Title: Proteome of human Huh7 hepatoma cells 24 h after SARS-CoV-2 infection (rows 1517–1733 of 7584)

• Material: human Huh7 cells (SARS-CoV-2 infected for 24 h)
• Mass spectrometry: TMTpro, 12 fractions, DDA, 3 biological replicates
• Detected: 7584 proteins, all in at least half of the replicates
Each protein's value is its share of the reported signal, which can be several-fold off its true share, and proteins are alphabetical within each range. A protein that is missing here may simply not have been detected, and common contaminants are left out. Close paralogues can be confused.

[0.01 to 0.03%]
gene	protein_id	description
AARS2	Q5JTZ9	Alanine--tRNA ligase, mitochondrial
ABAT	P80404	4-aminobutyrate aminotransferase, mitochondrial
ACBD5	Q5T8D3	Acyl-CoA-binding domain-containing protein 5
ACOT13	Q9NPJ3	Acyl-coenzyme A thioesterase 13
ADSS2	P30520	Adenylosuccinate synthetase isozyme 2
AGL	P35573	Glycogen debranching enzyme
ALDH16A1	Q8IZ83	Aldehyde dehydrogenase family 16 member A1
ANLN	Q9NQW6	Anillin
ARFGAP1	Q8N6T3	ADP-ribosylation factor GTPase-activating protein 1
ARFGAP3	Q9NP61	ADP-ribosylation factor GTPase-activating protein 3
ARHGEF2	Q92974	Rho guanine nucleotide exchange factor 2
ASGR1	P07306	Asialoglycoprotein receptor 1
ASS1	P00966	Argininosuccinate synthase
ATAD1	Q8NBU5	Outer mitochondrial transmembrane helix translocase
ATL2	Q8NHH9	Atlastin-2
ATP2B2	Q01814	Plasma membrane calcium-transporting ATPase 2
ATP6V0D1	P61421	V-type proton ATPase subunit d 1
AUP1	Q9Y679	Lipid droplet-regulating VLDL assembly factor AUP1
BAG6	P46379	Large proline-rich protein BAG6
BAZ1A	Q9NRL2	Bromodomain adjacent to zinc finger domain protein 1A
BAZ2A	Q9UIF9	Bromodomain adjacent to zinc finger domain protein 2A
BCCIP	Q9P287	BRCA2 and CDKN1A-interacting protein
BOD1L1	Q8NFC6	Biorientation of chromosomes in cell division protein 1-like 1
C21orf33	A0A0B4J2D5	Glutamine amidotransferase-like class 1 domain-containing protein 3B, mitochondrial
CAB39	Q9Y376	Calcium-binding protein 39
CD46	P15529	Membrane cofactor protein
CELF1	Q92879	CUGBP Elav-like family member 1
CHAMP1	Q96JM3	Chromosome alignment-maintaining phosphoprotein 1
CHID1	Q9BWS9	Chitinase domain-containing protein 1
CHTOP	Q9Y3Y2	Chromatin target of PRMT1 protein
CISD1	Q9NZ45	CDGSH iron-sulfur domain-containing protein 1
CISD2	Q8N5K1	CDGSH iron-sulfur domain-containing protein 2
CLCC1	Q96S66	Chloride channel CLIC-like protein 1
CLIP1	P30622	CAP-Gly domain-containing linker protein 1
CMAS	Q8NFW8	N-acylneuraminate cytidylyltransferase
CNBP	P62633	CCHC-type zinc finger nucleic acid binding protein
COL18A1	P39060	Collagen alpha-1(XVIII) chain
COPS3	Q9UNS2	COP9 signalosome complex subunit 3
COTL1	Q14019	Coactosin-like protein
COX6B1	P14854	Cytochrome c oxidase subunit 6B1
COX6C	P09669	Cytochrome c oxidase subunit 6C
CPSF7	Q8N684	Cleavage and polyadenylation specificity factor subunit 7
CRTAP	O75718	Cartilage-associated protein
CSTB	P04080	Cystatin-B
CXADR	P78310	Coxsackievirus and adenovirus receptor
DBNL	Q9UJU6	Drebrin-like protein
DCAF13	Q9NV06	DDB1- and CUL4-associated factor 13
DDT	P30046	D-dopachrome decarboxylase
DDX41	Q9UJV9	Probable ATP-dependent RNA helicase DDX41
DDX47	Q9H0S4	Probable ATP-dependent RNA helicase DDX47
DDX52	Q9Y2R4	Probable ATP-dependent RNA helicase DDX52
DENR	O43583	Density-regulated protein
DHX16	O60231	Pre-mRNA-splicing factor ATP-dependent RNA helicase DHX16
DHX38	Q92620	Pre-mRNA-splicing factor ATP-dependent RNA helicase PRP16
DIMT1	Q9UNQ2	Dimethyladenosine transferase
DLG1	Q12959	Disks large homolog 1
DNAJA3	Q96EY1	DnaJ homolog subfamily A member 3, mitochondrial
DNAJC11	Q9NVH1	DnaJ homolog subfamily C member 11
DUT	P33316	Deoxyuridine 5'-triphosphate nucleotidohydrolase, mitochondrial
EML4	Q9HC35	Echinoderm microtubule-associated protein-like 4
ENTPD5	O75356	Nucleoside diphosphate phosphatase ENTPD5
ERGIC3	Q9Y282	Endoplasmic reticulum-Golgi intermediate compartment protein 3
ERMP1	Q7Z2K6	Endoplasmic reticulum metallopeptidase 1
ESYT2	A0FGR8	Extended synaptotagmin-2
FAM50A	Q14320	Protein FAM50A
FARSA	Q9Y285	Phenylalanine--tRNA ligase alpha subunit
FAU	P62861	Ubiquitin-like FUBI-ribosomal protein eS30 fusion protein
FKBP8	Q14318	Peptidyl-prolyl cis-trans isomerase FKBP8
GATAD2B	Q8WXI9	Transcriptional repressor p66-beta
GBA1	P04062	Lysosomal acid glucosylceramidase
GEMIN4	P57678	Gem-associated protein 4
GNPAT	O15228	Dihydroxyacetone phosphate acyltransferase
GPATCH4	Q5T3I0	G patch domain-containing protein 4
GPKOW	Q92917	G-patch domain and KOW motifs-containing protein
GRB2	P62993	Growth factor receptor-bound protein 2
GSPT1	P15170	Eukaryotic peptide chain release factor GTP-binding subunit ERF3A
GTF3C2	Q8WUA4	General transcription factor 3C polypeptide 2
GTF3C3	Q9Y5Q9	General transcription factor 3C polypeptide 3
GTF3C5	Q9Y5Q8	General transcription factor 3C polypeptide 5
GUSB	P08236	Beta-glucuronidase
HARS1	P12081	Histidine--tRNA ligase, cytoplasmic
HSPA4L	O95757	Heat shock 70 kDa protein 4L
HTATSF1	O43719	17S U2 SnRNP complex component HTATSF1
IDH3G	P51553	Isocitrate dehydrogenase [NAD] subunit gamma, mitochondrial
IGF2BP3	O00425	Insulin-like growth factor 2 mRNA-binding protein 3
ILVBL	A1L0T0	2-hydroxyacyl-CoA lyase 2
ITGAV	P06756	Integrin alpha-V
IVD	P26440	Isovaleryl-CoA dehydrogenase, mitochondrial
JPT1	Q9UK76	Jupiter microtubule associated homolog 1
KDELR1	P24390	ER lumen protein-retaining receptor 1
KIF11	P52732	Kinesin-like protein KIF11
KIF21A	Q7Z4S6	Kinesin-like protein KIF21A
KIF23	Q02241	Kinesin-like protein KIF23
LACTB2	Q53H82	Endoribonuclease LACTB2
LARP4	Q71RC2	La-related protein 4
LIMA1	Q9UHB6	LIM domain and actin-binding protein 1
LUC7L3	O95232	Luc7-like protein 3
LUZP1	Q86V48	Leucine zipper protein 1
MAD1L1	Q9Y6D9	Mitotic spindle assembly checkpoint protein MAD1
MAGT1	Q9H0U3	Dolichyl-diphosphooligosaccharide--protein glycosyltransferase subunit MAGT1
MAVS	Q7Z434	Mitochondrial antiviral-signaling protein
ME1	P48163	NADP-dependent malic enzyme
METAP1	P53582	Methionine aminopeptidase 1
MFAP1	P55081	Microfibrillar-associated protein 1
MGST1	P10620	Microsomal glutathione S-transferase 1
MIA2	Q96PC5	Melanoma inhibitory activity protein 2
MICOS13	Q5XKP0	MICOS complex subunit MIC13
MIPEP	Q99797	Mitochondrial intermediate peptidase
MRPL9	Q9BYD2	Large ribosomal subunit protein bL9m
MRPS30	Q9NP92	Large ribosomal subunit protein mL65
MTHFD2	P13995	Bifunctional methylenetetrahydrofolate dehydrogenase/cyclohydrolase, mitochondrial
MTPAP	Q9NVV4	Poly(A) RNA polymerase, mitochondrial
MYCBP2	O75592	E3 ubiquitin-protein ligase MYCBP2
MYH14	Q7Z406	Myosin-14
MYO1C	O00159	Unconventional myosin-Ic
NAXE	Q8NCW5	NAD(P)H-hydrate epimerase
NCEH1	Q6PIU2	Neutral cholesterol ester hydrolase 1
NCLN	Q969V3	BOS complex subunit NCLN
NDC1	Q9BTX1	Nucleoporin NDC1
NDUFA2	O43678	NADH dehydrogenase [ubiquinone] 1 alpha subcomplex subunit 2
NDUFA7	O95182	NADH dehydrogenase [ubiquinone] 1 alpha subcomplex subunit 7
NDUFAF4	Q9P032	NADH dehydrogenase [ubiquinone] 1 alpha subcomplex assembly factor 4
NDUFS8	O00217	NADH dehydrogenase [ubiquinone] iron-sulfur protein 8, mitochondrial
NHP2	Q9NX24	H/ACA ribonucleoprotein complex subunit 2
NIFK	Q9BYG3	MKI67 FHA domain-interacting nucleolar phosphoprotein
NKRF	O15226	NF-kappa-B-repressing factor
NOC4L	Q9BVI4	Nucleolar complex protein 4 homolog
NOP16	Q9Y3C1	Nucleolar protein 16
NT5DC1	Q5TFE4	5'-nucleotidase domain-containing protein 1
NUP43	Q8NFH3	Nucleoporin Nup43
NUP54	Q7Z3B4	Nucleoporin p54
NVL	O15381	Nuclear valosin-containing protein-like
OTUB1	Q96FW1	Ubiquitin thioesterase OTUB1
PAFAH1B3	Q15102	Platelet-activating factor acetylhydrolase IB subunit alpha1
PAK2	Q13177	Serine/threonine-protein kinase PAK 2
PDAP1	Q13442	28 kDa heat- and acid-stable phosphoprotein
PIGS	Q96S52	GPI-anchor transamidase component PIGS
PKN2	Q16513	Serine/threonine-protein kinase N2
PLXNB2	O15031	Plexin-B2
PNO1	Q9NRX1	RNA-binding protein PNO1
POFUT1	Q9H488	GDP-fucose protein O-fucosyltransferase 1
POLR1B	Q9H9Y6	DNA-directed RNA polymerase I subunit RPA2
POLR1E	Q9GZS1	DNA-directed RNA polymerase I subunit RPA49
POLRMT	O00411	DNA-directed RNA polymerase, mitochondrial
PPP1R12A	O14974	Protein phosphatase 1 regulatory subunit 12A
PPP1R7	Q15435	Protein phosphatase 1 regulatory subunit 7
PREP	P48147	Prolyl endopeptidase
PRKAR1A	P10644	cAMP-dependent protein kinase type I-alpha regulatory subunit
PROX1	Q92786	Prospero homeobox protein 1
PRP4K	Q13523	Serine/threonine-protein kinase PRP4 homolog
PSMB4	P28070	Proteasome subunit beta type-4
PWP1	Q13610	Periodic tryptophan protein 1 homolog
PYM1	Q9BRP8	Partner of Y14 and mago
QPRT	Q15274	Nicotinate-nucleotide pyrophosphorylase [carboxylating]
RAB8A	P61006	Ras-related protein Rab-8A
RAB8B	Q92930	Ras-related protein Rab-8B
RAD21	O60216	Double-strand-break repair protein rad21 homolog
RAI14	Q9P0K7	Ankycorbin
RBBP6	Q7Z6E9	E3 ubiquitin-protein ligase RBBP6
RBM22	Q9NW64	Pre-mRNA-splicing factor RBM22
RBM42	Q9BTD8	RNA-binding protein 42
RMDN3	Q96TC7	Regulator of microtubule dynamics protein 3
RNF40	O75150	E3 ubiquitin-protein ligase BRE1B
RNMT	O43148	mRNA cap guanine-N(7) methyltransferase
RPA2	P15927	Replication protein A 32 kDa subunit
RPRD1B	Q9NQG5	Regulation of nuclear pre-mRNA domain-containing protein 1B
RPRD2	Q5VT52	Regulation of nuclear pre-mRNA domain-containing protein 2
SAR1A	Q9NR31	Small COPII coat GTPase SAR1A
SARDH	Q9UL12	Sarcosine dehydrogenase, mitochondrial
SCAMP4	Q969E2	Secretory carrier-associated membrane protein 4
SDF2L1	Q9HCN8	Stromal cell-derived factor 2-like protein 1
SEC11A	P67812	Signal peptidase complex catalytic subunit SEC11A
SEC13	P55735	Protein SEC13 homolog
SEC24A	O95486	Protein transport protein Sec24A
SEC61A1	P61619	Protein transport protein Sec61 subunit alpha isoform 1
SEPTIN11	Q9NVA2	Septin-11
SMAP	O00193	Small acidic protein
SMN1	Q16637	Survival motor neuron protein
SMS	P52788	Spermine synthase
SNTB1	Q13884	Beta-1-syntrophin
SPCS3	P61009	Signal peptidase complex subunit 3
SPEN	Q96T58	Msx2-interacting protein
SRI	P30626	Sorcin
SRSF4	Q08170	Serine/arginine-rich splicing factor 4
SURF6	O75683	Surfeit locus protein 6
TACC1	O75410	Transforming acidic coiled-coil-containing protein 1
TAF15	Q92804	TATA-binding protein-associated factor 2N
TARS2	Q9BW92	Threonine--tRNA ligase, mitochondrial
TBC1D15	Q8TC07	TBC1 domain family member 15
TGOLN2	O43493	Trans-Golgi network integral membrane protein 2
THOC3	Q96J01	THO complex subunit 3
THOC5	Q13769	THO complex subunit 5
THUMPD1	Q9NXG2	THUMP domain-containing protein 1
TIAL1	Q01085	Nucleolysin TIAR
TIMM13	Q9Y5L4	Mitochondrial import inner membrane translocase subunit Tim13
TIMM23	O14925	Mitochondrial import inner membrane translocase subunit Tim23
TM9SF1	O15321	Transmembrane 9 superfamily member 1
TMT1B	Q6UX53	Thiol S-methyltransferase TMT1B
TOMM34	Q15785	Mitochondrial import receptor subunit TOM34
TP53BP1	Q12888	TP53-binding protein 1
TRA2A	Q13595	Transformer-2 protein homolog alpha
TRIM25	Q14258	E3 ubiquitin/ISG15 ligase TRIM25
TSR1	Q2NL82	Pre-rRNA-processing protein TSR1 homolog
TTLL12	Q14166	Tubulin--tyrosine ligase-like protein 12
TUBA4A	P68366	Tubulin alpha-4A chain
TXNL1	O43396	Thioredoxin-like protein 1
UBE2K	P61086	Ubiquitin-conjugating enzyme E2 K
UBXN1	Q04323	UBX domain-containing protein 1
UHRF1	Q96T88	E3 ubiquitin-protein ligase UHRF1
USP39	Q53GS9	Ubiquitin carboxyl-terminal hydrolase 39
UTP4	Q969X6	U3 small nucleolar RNA-associated protein 4 homolog
VTA1	Q9NP79	Vacuolar protein sorting-associated protein VTA1 homolog
WARS1	P23381	Tryptophan--tRNA ligase, cytoplasmic
WDHD1	O75717	WD repeat and HMG-box DNA-binding protein 1
YWHAB	P31946	14-3-3 protein beta/alpha
ZC3H11A	O75152	Zinc finger CCCH domain-containing protein 11A
ZW10	O43264	Centromere/kinetochore protein zw10 homolog